## arl3 (ADP-ribosylation factor-like protein 3), Danio rerio

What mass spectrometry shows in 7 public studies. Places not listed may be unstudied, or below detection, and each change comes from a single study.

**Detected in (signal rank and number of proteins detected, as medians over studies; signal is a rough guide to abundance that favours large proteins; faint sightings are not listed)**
  brain — no. 350 of 800 (1 study)
  PAC2 cells — no. 1700 of 6400 (1 study)
  embryo — no. 2000 of 5700 (2 studies, 1800 to 2200)
  ventricle — no. 2200 of 5000 (1 study)
  atrium — no. 2300 of 5300 (1 study)
  larval trunk — no. 2300 of 5700 (1 study)
  sperm — no. 2600 of 4700 (1 study)